## Tc00.1047053511283.10 – Nuclear segregation protein in Trypanosoma cruzi

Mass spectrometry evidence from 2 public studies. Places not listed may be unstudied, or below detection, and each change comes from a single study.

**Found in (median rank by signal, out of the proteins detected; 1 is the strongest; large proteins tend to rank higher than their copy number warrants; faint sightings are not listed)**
* cultured cells  #200 of 1900 (1 study)
* cultured cells  #500 of 1900 (1 study)
* epimastigotes  #2400 of 7500 (1 study)